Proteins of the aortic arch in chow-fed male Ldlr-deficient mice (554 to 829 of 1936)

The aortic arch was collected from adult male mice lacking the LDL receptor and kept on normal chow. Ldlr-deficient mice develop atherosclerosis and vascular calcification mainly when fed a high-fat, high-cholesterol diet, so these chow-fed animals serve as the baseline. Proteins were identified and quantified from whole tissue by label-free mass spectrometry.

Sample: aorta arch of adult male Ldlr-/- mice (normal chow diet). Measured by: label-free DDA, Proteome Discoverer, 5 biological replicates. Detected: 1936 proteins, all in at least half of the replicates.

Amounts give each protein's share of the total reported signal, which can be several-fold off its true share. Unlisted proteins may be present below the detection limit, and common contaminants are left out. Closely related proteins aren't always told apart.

554. Cp, Ceruloplasmin: 110 ppm
555. Ftl1, Ferritin: 110 ppm
556. Cct7, T-complex protein 1 subunit eta: 110 ppm
557. Snd1, Staphylococcal nuclease domain-containing protein 1: 110 ppm
558. Psmc2, 26S proteasome AAA-ATPase subunit RPT1: 110 ppm
559. Psma2, Proteasome subunit alpha type-2: 110 ppm
560. Rock1, Rho-associated protein kinase 1: 100 ppm
561. C4b, Complement C4-B: 100 ppm
562. Epb41l2, Band 4.1-like protein 2: 100 ppm
563. Ighg3, Immunoglobulin heavy constant gamma 3: 100 ppm
564. Hnrnpm, Heterogeneous nuclear ribonucleoprotein M: 100 ppm
565. Picalm, Phosphatidylinositol-binding clathrin assembly protein: 100 ppm
566. Vcam1, Vascular cell adhesion protein 1: 100 ppm
567. Abi3bp, ABI gene family, member 3 (NESH)-binding protein: 100 ppm
568. Rab5a, Ras-related protein Rab-5A: 100 ppm
569. Rab2a, Ras-related protein Rab-2A: 100 ppm
570. Clta, Clathrin light chain: 100 ppm
571. Grhpr, Glyoxylate reductase/hydroxypyruvate reductase: 100 ppm
572. Ddx1, ATP-dependent RNA helicase DDX1: 99 ppm
573. Rps28, Small ribosomal subunit protein eS28: 99 ppm
574. Atp6v1b2, V-type proton ATPase subunit B, brain isoform: 99 ppm
575. Eef1g, Elongation factor 1-gamma: 98 ppm
576. Psmd11, 26S proteasome non-ATPase regulatory subunit 11: 98 ppm
577. Pgrmc1, Membrane-associated progesterone receptor component 1: 98 ppm
578. Pcca, Propionyl-CoA carboxylase alpha chain, mitochondrial: 98 ppm
579. Psma3, Proteasome subunit alpha type-3: 98 ppm
580. Actr1a, Alpha-centractin: 96 ppm
581. Gucy1a1, Guanylate cyclase soluble subunit alpha-1: 95 ppm
582. Psmb6, Proteasome subunit beta type-6: 95 ppm
583. Lamp1, Lysosome-associated membrane glycoprotein 1: 95 ppm
584. Ssr4, Signal sequence receptor subunit delta: 94 ppm
585. Rps20, Small ribosomal subunit protein uS10: 94 ppm
586. Mrvi1, MRV integration site 1: 94 ppm
587. Phb2, Prohibitin-2: 94 ppm
588. Ranbp1, Ran-specific GTPase-activating protein: 94 ppm
589. Sntb1, Beta-1-syntrophin: 94 ppm
590. Entpd1, Ectonucleoside triphosphate diphosphohydrolase 1: 93 ppm
591. Slc25a3, Phosphate carrier protein, mitochondrial: 93 ppm
592. Flot2, Flotillin: 93 ppm
593. Tpt1, Translationally-controlled tumor protein: 93 ppm
594. Gm20547, C3/C5 convertase: 93 ppm
595. Cast, Calpastatin: 92 ppm
596. Maob, Amine oxidase [flavin-containing] B: 92 ppm
597. Hibadh, 3-hydroxyisobutyrate dehydrogenase, mitochondrial: 92 ppm
598. Itih1, Inter-alpha-trypsin inhibitor heavy chain H1: 92 ppm
599. Pnp, Purine nucleoside phosphorylase: 91 ppm
600. Dag1, Dystroglycan 1: 91 ppm
601. Tmpo, Lamina-associated polypeptide 2, isoforms beta/delta/epsilon/gamma: 91 ppm
602. Arpc3, Actin-related protein 2/3 complex subunit 3: 91 ppm
603. Septin6, Septin-6: 91 ppm
604. Efemp1, EGF-containing fibulin-like extracellular matrix protein 1: 90 ppm
605. Pccb, Propionyl-CoA carboxylase beta chain, mitochondrial: 90 ppm
606. Rps19, Small ribosomal subunit protein eS19: 89 ppm
607. Cuta, Protein CutA: 89 ppm
608. Inmt, Indolethylamine N-methyltransferase: 89 ppm
609. Sntb2, Beta-2-syntrophin: 88 ppm
610. Psma4, Proteasome subunit alpha type-4: 88 ppm
611. Ube2l3, Ubiquitin-conjugating enzyme E2 L3: 88 ppm
612. Dync1i2, Cytoplasmic dynein 1 intermediate chain 2: 88 ppm
613. Dbt, Lipoamide acyltransferase component of branched-chain alpha-keto acid dehydrogenase complex, mitochondrial: 88 ppm
614. Lcp1, Plastin-2: 88 ppm
615. Dnajb4, DnaJ homolog subfamily B member 4: 88 ppm
616. F13a1, Coagulation factor XIII A chain: 87 ppm
617. Ak2, Adenylate kinase 2, mitochondrial: 87 ppm
618. Lrrfip1, Leucine-rich repeat flightless-interacting protein 1: 87 ppm
619. S100a13, Protein S100-A13: 87 ppm
620. Aco1, Cytoplasmic aconitate hydratase: 86 ppm
621. Fabp5, Fatty acid-binding protein 5: 86 ppm
622. Cyc1, Cytochrome c1, heme protein, mitochondrial: 85 ppm
623. H1-5, Histone H1.5: 85 ppm
624. Cav2, Caveolin-2: 85 ppm
625. Ndufv2, NADH dehydrogenase [ubiquinone] flavoprotein 2, mitochondrial: 85 ppm
626. Prkar2a, Protein kinase, cAMP dependent regulatory, type II alpha: 85 ppm
627. Map1a, Microtubule-associated protein 1A: 84 ppm
628. Apoc1, Apolipoprotein C-I: 84 ppm
629. S100a1, Protein S100-A1: 84 ppm
630. Ppp2cb, Serine/threonine-protein phosphatase 2A catalytic subunit beta isoform: 83 ppm
631. Eml1, Echinoderm microtubule-associated protein-like 1: 83 ppm
632. Arl6ip5, PRA1 family protein 3: 83 ppm
633. Prkcsh, Glucosidase 2 subunit beta: 83 ppm
634. Uqcrb, Cytochrome b-c1 complex subunit 7: 82 ppm
635. Adipoq, Adiponectin: 82 ppm
636. Fmo3, Flavin-containing monooxygenase 3: 82 ppm
637. Iars2, Isoleucine--tRNA ligase, mitochondrial: 82 ppm
638. Ddx5, DEAD box protein 5: 81 ppm
639. Psmb4, Proteasome subunit beta type-4: 80 ppm
640. Kng1, Bradykinin: 80 ppm
641. Pabpc1, Polyadenylate-binding protein 1: 80 ppm
642. Aifm1, Apoptosis-inducing factor 1, mitochondrial: 79 ppm
643. Gnaq, Guanine nucleotide-binding protein G(q) subunit alpha: 79 ppm
644. Ucp1, Mitochondrial brown fat uncoupling protein 1: 79 ppm
645. Eef1b, Elongation factor 1-beta: 79 ppm
646. Rps8, Small ribosomal subunit protein eS8: 78 ppm
647. Rpl3, Large ribosomal subunit protein uL3: 78 ppm
648. Ddah2, Putative hydrolase DDAH2: 78 ppm
649. Snx2, Sorting nexin-2: 78 ppm
650. Npm1, Nucleophosmin: 78 ppm
651. Htra1, Serine protease HTRA1: 78 ppm
652. Cpt2, Carnitine O-palmitoyltransferase 2, mitochondrial: 78 ppm
653. Ca1, Carbonic anhydrase 1: 78 ppm
654. Rps4x, Small ribosomal subunit protein eS4: 77 ppm
655. Psmc6, 26S proteasome regulatory subunit 10B: 77 ppm
656. Susd5, Sushi domain-containing 5: 77 ppm
657. Hspb6, Heat shock protein beta-6: 77 ppm
658. Itih4, Inter alpha-trypsin inhibitor, heavy chain 4: 77 ppm
659. Txndc5, Thioredoxin domain-containing protein 5: 77 ppm
660. Vtn, Vitronectin: 77 ppm
661. Eif3i, Eukaryotic translation initiation factor 3 subunit I: 76 ppm
662. Lrpap1, Alpha-2-macroglobulin receptor-associated protein: 76 ppm
663. Psmb7, Proteasome subunit beta type-7: 76 ppm
664. Dusp3, Dual specificity protein phosphatase: 76 ppm
665. Rpl7, Large ribosomal subunit protein uL30: 76 ppm
666. Hnrnpa1, Helix-destabilizing protein: 75 ppm
667. Tuba4a, Tubulin alpha chain: 75 ppm
668. Pcdh7, Protocadherin 7: 75 ppm
669. Sgce, Epsilon-sarcoglycan: 75 ppm
670. Cbr1, Carbonyl reductase [NADPH] 1: 75 ppm
671. Hsd17b10, 3-hydroxyacyl-CoA dehydrogenase type-2: 74 ppm
672. Ltbp4, Latent-transforming growth factor beta-binding protein 4: 74 ppm
673. Rps9, Small ribosomal subunit protein uS4: 74 ppm
674. Adh5, Alcohol dehydrogenase class-3: 74 ppm
675. Mapre1, Microtubule-associated protein RP/EB family member 1: 73 ppm
676. Npepps, Puromycin-sensitive aminopeptidase: 73 ppm
677. Copb1, Coatomer subunit beta: 73 ppm
678. Rcn2, Reticulocalbin-2: 73 ppm
679. Pafah1b1, Platelet-activating factor acetylhydrolase IB subunit beta: 73 ppm
680. Cbx3, Chromobox protein homolog 3: 73 ppm
681. Cpne3, Copine-3: 73 ppm
682. Tcp1, T-complex protein 1 subunit alpha: 72 ppm
683. Ptma, Prothymosin alpha: 72 ppm
684. Ndufs3, NADH dehydrogenase [ubiquinone] iron-sulfur protein 3, mitochondrial: 71 ppm
685. Niban2, Protein Niban 2: 71 ppm
686. Atox1, Copper transport protein ATOX1: 71 ppm
687. Hnrnph1, Heterogeneous nuclear ribonucleoprotein H: 71 ppm
688. Nes, Nestin: 71 ppm
689. Myl12b, Myosin regulatory light chain 12B: 71 ppm
690. Col6a6, Collagen alpha-6(VI) chain: 71 ppm
691. Coro1b, Coronin-1B: 70 ppm
692. Psmd14, 26S proteasome non-ATPase regulatory subunit 14: 70 ppm
693. Arcn1, Coatomer subunit delta: 70 ppm
694. Psmd1, 26S proteasome non-ATPase regulatory subunit 1: 70 ppm
695. Ide, Insulin-degrading enzyme: 70 ppm
696. Samhd1, Deoxynucleoside triphosphate triphosphohydrolase SAMHD1: 69 ppm
697. Pitpna, Phosphatidylinositol transfer protein alpha isoform: 69 ppm
698. Ndufs2, NADH dehydrogenase [ubiquinone] iron-sulfur protein 2, mitochondrial: 69 ppm
699. Cisd1, CDGSH iron-sulfur domain-containing protein 1: 69 ppm
700. Atp6v1a, V-type proton ATPase catalytic subunit A: 69 ppm
701. Gc, Vitamin D-binding protein: 69 ppm
702. Rpl18, Large ribosomal subunit protein eL18: 69 ppm
703. Plin1, Perilipin-1: 68 ppm
704. Napa, Alpha-soluble NSF attachment protein: 68 ppm
705. Cdc37, Hsp90 co-chaperone Cdc37: 68 ppm
706. Lims1, LIM and senescent cell antigen-like-containing domain protein: 67 ppm
707. Gpc6, Glypican-6: 67 ppm
708. Pa2g4, Proliferation-associated protein 2G4: 67 ppm
709. Ganab, Neutral alpha-glucosidase AB: 67 ppm
710. Nebl, LIM zinc-binding domain-containing Nebulette: 66 ppm
711. Ptpa, Serine/threonine-protein phosphatase 2A activator: 66 ppm
712. Hsph1, Heat shock protein 105 kDa: 66 ppm
713. Ppp2r2a, Serine/threonine-protein phosphatase 2A 55 kDa regulatory subunit B alpha isoform: 66 ppm
714. Dctn1, Dynactin subunit 1: 66 ppm
715. Cmpk1, UMP-CMP kinase: 66 ppm
716. Crk, Adapter molecule crk: 66 ppm
717. Ndufv1, NADH dehydrogenase [ubiquinone] flavoprotein 1, mitochondrial: 65 ppm
718. Skp1, S-phase kinase-associated protein 1: 65 ppm
719. Tgfbi, Transforming growth factor-beta-induced protein ig-h3: 65 ppm
720. Cd47, Integrin-associated protein: 65 ppm
721. Tbca, Tubulin-specific chaperone A: 65 ppm
722. Mical1, [F-actin]-monooxygenase MICAL1: 65 ppm
723. Cox7a1, Cytochrome c oxidase subunit 7A1, mitochondrial: 64 ppm
724. Cds2, Phosphatidate cytidylyltransferase 2: 64 ppm
725. Rtcb, RNA-splicing ligase RtcB homolog: 64 ppm
726. Sorbs3, Vinexin: 64 ppm
727. Emd, Emerin: 64 ppm
728. Ctsb, Cathepsin B: 64 ppm
729. Sec31a, Protein transport protein Sec31A: 64 ppm
730. Bag3, BAG family molecular chaperone regulator 3: 64 ppm
731. Rpl10a, Ribosomal protein: 63 ppm
732. Dnaja2, DnaJ homolog subfamily A member 2: 63 ppm
733. Rock2, Rho-associated protein kinase 2: 63 ppm
734. Apmap, Adipocyte plasma membrane-associated protein: 63 ppm
735. Ptbp1, Polypyrimidine tract-binding protein 1: 63 ppm
736. Psmd2, 26S proteasome non-ATPase regulatory subunit 2: 62 ppm
737. Slc4a1, Band 3 anion transport protein: 62 ppm
738. Actbl2, Beta-actin-like protein 2: 62 ppm
739. Endod1, Endonuclease domain-containing 1 protein: 62 ppm
740. Psmb1, Proteasome subunit beta type-1: 62 ppm
741. Por, NADPH--cytochrome P450 reductase: 62 ppm
742. Acot13, Acyl-coenzyme A thioesterase 13: 62 ppm
743. Psmc5, 26S proteasome regulatory subunit 8: 62 ppm
744. Rab5b, Ras-related protein Rab-5B: 62 ppm
745. Smoc1, SPARC-related modular calcium-binding protein 1: 61 ppm
746. Pea15, Astrocytic phosphoprotein PEA-15: 61 ppm
747. Abat, 4-aminobutyrate aminotransferase, mitochondrial: 61 ppm
748. Clybl, Citramalyl-CoA lyase, mitochondrial: 61 ppm
749. Sfxn1, Sideroflexin-1: 61 ppm
750. Ddx39b, Spliceosome RNA helicase Ddx39b: 61 ppm
751. Tardbp, TAR DNA-binding protein 43: 61 ppm
752. Rpl31, Large ribosomal subunit protein eL31: 61 ppm
753. Rps17, Small ribosomal subunit protein eS17: 60 ppm
754. Mtap, S-methyl-5'-thioadenosine phosphorylase: 60 ppm
755. Vars1, Valine--tRNA ligase: 60 ppm
756. Blmh, Bleomycin hydrolase: 59 ppm
757. Gstm5, Glutathione S-transferase Mu 5: 59 ppm
758. Plcb4, 1-phosphatidylinositol 4,5-bisphosphate phosphodiesterase: 59 ppm
759. Lgals3, Galectin-3: 59 ppm
760. Trim28, Transcription intermediary factor 1-beta: 59 ppm
761. Nsfl1c, NSFL1 cofactor p47: 59 ppm
762. Anp32b, Acidic leucine-rich nuclear phosphoprotein 32 family member B: 59 ppm
763. Banf1, Barrier-to-autointegration factor: 59 ppm
764. Pgls, 6-phosphogluconolactonase: 59 ppm
765. Rad23b, UV excision repair protein RAD23 homolog B: 59 ppm
766. Ppa1, Inorganic pyrophosphatase: 59 ppm
767. Cap2, Adenylyl cyclase-associated protein 2: 59 ppm
768. Septin8, Septin-8: 58 ppm
769. Cd34, Hematopoietic progenitor cell antigen CD34: 58 ppm
770. Acot9, Acyl-coenzyme A thioesterase 9, mitochondrial: 58 ppm
771. Ola1, Obg-like ATPase 1: 58 ppm
772. Ighg2b, Immunoglobulin heavy constant gamma 2B: 58 ppm
773. Unc45a, Protein unc-45 homolog A: 58 ppm
774. Rpl23, Large ribosomal subunit protein uL14: 57 ppm
775. Naca, Nascent polypeptide-associated complex subunit alpha, muscle-specific form: 57 ppm
776. Psmb2, Proteasome subunit beta type-2: 57 ppm
777. Dpp3, Dipeptidyl peptidase 3: 57 ppm
778. Aldh1a1, Aldehyde dehydrogenase 1A1: 57 ppm
779. Adk, Adenosine kinase: 57 ppm
780. Psmc1, 26S proteasome regulatory subunit 4: 57 ppm
781. Mthfd1, C-1-tetrahydrofolate synthase, cytoplasmic: 57 ppm
782. G6pdx, Glucose-6-phosphate 1-dehydrogenase X: 57 ppm
783. Spag9, C-Jun-amino-terminal kinase-interacting protein 4: 57 ppm
784. Flot1, Flotillin-1: 57 ppm
785. Letm1, Mitochondrial proton/calcium exchanger protein: 57 ppm
786. Akap12, A-kinase anchor protein 12: 57 ppm
787. Plg, Plasminogen: 56 ppm
788. Coq9, Ubiquinone biosynthesis protein COQ9, mitochondrial: 56 ppm
789. Rplp1, Large ribosomal subunit protein P1: 56 ppm
790. Gnas, Guanine nucleotide-binding protein G(s) subunit alpha isoforms XLas: 56 ppm
791. Itpr1, Inositol 1,4,5-trisphosphate-gated calcium channel ITPR1: 56 ppm
792. Crat, Carnitine O-acetyltransferase: 56 ppm
793. Acp1, Low molecular weight phosphotyrosine protein phosphatase: 56 ppm
794. Tmed2, Transmembrane emp24 domain-containing protein 2: 55 ppm
795. Rab1b, Ras-related protein Rab-1B: 55 ppm
796. Ssr1, Signal sequence receptor subunit alpha: 55 ppm
797. Ppid, Peptidyl-prolyl cis-trans isomerase D: 54 ppm
798. Ndufb11, NADH dehydrogenase [ubiquinone] 1 beta subcomplex subunit 11, mitochondrial: 54 ppm
799. Ech1, Delta(3,5)-Delta(2,4)-dienoyl-CoA isomerase, mitochondrial: 54 ppm
800. Rps5, Small ribosomal subunit protein uS7: 54 ppm
801. Rab18, Ras-related protein Rab-18: 54 ppm
802. Cnpy2, Protein canopy homolog 2: 54 ppm
803. Eif4h, Eukaryotic translation initiation factor 4H: 53 ppm
804. Arpc5, Actin-related protein 2/3 complex subunit 5: 53 ppm
805. Hdgf, Hepatoma-derived growth factor: 53 ppm
806. Rab14, Ras-related protein Rab-14: 53 ppm
807. Csrp3, Cysteine and glycine-rich protein 3: 53 ppm
808. Ap2a1, AP-2 complex subunit alpha-1: 53 ppm
809. C1qbp, Complement component 1 Q subcomponent-binding protein, mitochondrial: 53 ppm
810. Capn1, Calpain-1 catalytic subunit: 53 ppm
811. Arhgap1, Rho GTPase-activating protein 1: 53 ppm
812. Rps14, Small ribosomal subunit protein uS11: 53 ppm
813. Rcn1, Reticulocalbin-1: 53 ppm
814. Ndufa10, NADH dehydrogenase [ubiquinone] 1 alpha subcomplex subunit 10, mitochondrial: 52 ppm
815. Ndufa7, NADH dehydrogenase [ubiquinone] 1 alpha subcomplex subunit 7: 52 ppm
816. Pcmt1, Protein-L-isoaspartate O-methyltransferase: 52 ppm
817. Pfkm, ATP-dependent 6-phosphofructokinase, muscle type: 52 ppm
818. Anp32a, Acidic leucine-rich nuclear phosphoprotein 32 family member A: 52 ppm
819. Rpl17, Large ribosomal subunit protein uL22: 52 ppm
820. Ndufa9, NADH dehydrogenase [ubiquinone] 1 alpha subcomplex subunit 9, mitochondrial: 51 ppm
821. Ddost, Dolichyl-diphosphooligosaccharide--protein glycosyltransferase 48 kDa subunit: 51 ppm
822. Dnpep, Aspartyl aminopeptidase: 51 ppm
823. Ndufa13, NADH dehydrogenase [ubiquinone] 1 alpha subcomplex subunit 13: 51 ppm
824. Qdpr, Dihydropteridine reductase: 51 ppm
825. RTRAF, RNA transcription, translation and transport factor protein: 51 ppm
826. Ndufs4, NADH dehydrogenase [ubiquinone] iron-sulfur protein 4, mitochondrial: 51 ppm
827. Ikbip, Inhibitor of nuclear factor kappa-B kinase-interacting protein: 51 ppm
828. Comt, Catechol O-methyltransferase: 51 ppm
829. Efemp2, EGF-containing fibulin-like extracellular matrix protein 2: 51 ppm